HSPA9 Stress-70 protein, mitochondrial, Bos taurus

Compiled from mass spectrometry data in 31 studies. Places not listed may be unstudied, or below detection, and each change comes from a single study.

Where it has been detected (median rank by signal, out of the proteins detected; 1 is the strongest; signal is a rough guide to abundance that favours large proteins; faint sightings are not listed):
- 4-6 cell embryo  no. 19 of 1600 (1 study)
- embryo  no. 20 of 1700 (1 study)
- 8-12 cell embryo  no. 23 of 1600 (1 study)
- kidney  no. 48 of 5200 (1 study)
- blastocyst  no. 32 of 2200 (2 studies, 14 to 51)
- testis  no. 57 of 4400 (1 study)
- MDBK cells  no. 58 of 3100 (1 study)
- MDBK cells (Bos taurus with Caprine alphaherpesvirus 1)  no. 58 of 3100 (1 study)
- arcuate nucleus  no. 79 of 4300 (1 study)
- granulosa cells  no. 93 of 4100 (1 study)
- cumulus cells  no. 68 of 2100 (1 study)
- endometrial epithelial cells  no. 64 of 1700 (1 study)
- rumen epithelium  no. 89 of 3000 (1 study)
- corpus luteum  no. 71 of 1700 (1 study)
- myoblasts  no. 130 of 4800 (1 study)
- oocytes  no. 54 of 700 (2 studies, 33 to 74)
- cerebral cortex  no. 130 of 1200 (1 study)
- anterior pituitary  no. 250 of 3800 (1 study)
- peripheral blood lymphocytes  no. 180 of 1900 (1 study)
- sperm  no. 230 of 1700 (3 studies, 230 to 330)
- soft palate epithelial cells (Bos taurus with Foot-and-mouth disease virus)  no. 290 of 2400 (1 study)
- skeletal muscle  no. 190 of 940 (1 study)
- rumen wall  no. 190 of 560 (1 study)
- milk somatic cells  no. 320 of 1500 (1 study)
- longissimus thoracis muscle  no. 220 of 600 (1 study)
- cottage cheese (microbial community with Bos taurus)  no. 260 of 700 (1 study)
- Brie cheese (microbial community with Bos taurus)  no. 400 of 1400 (1 study)
- liver  no. 300 of 720 (1 study)
- submandibular gland  no. 890 of 3100 (1 study)

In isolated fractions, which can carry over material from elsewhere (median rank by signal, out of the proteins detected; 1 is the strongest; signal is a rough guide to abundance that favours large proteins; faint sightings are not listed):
- heart, mitochondria  no. 93 of 3500 (1 study)
- rod outer segments, membranes  no. 300 of 2900 (1 study)
- endometrium, decellularized extracellular matrix  no. 310 of 1900 (1 study)
- oviduct, decellularized extracellular matrix  no. 390 of 2500 (1 study)
- ovarian cortex, decellularized extracellular matrix  no. 360 of 1900 (1 study)
- ovarian medulla, decellularized extracellular matrix  no. 570 of 2200 (1 study)

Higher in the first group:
- corpus luteum of German Fleckvieh dairy cows; estrous cycle day 8-12 vs day 5-7: 1.9-fold (n=8)

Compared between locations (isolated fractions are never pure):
- Bos taurus decellularized extracellular matrix; ovarian cortex vs ovarian medulla: 1.5-fold higher (n=10)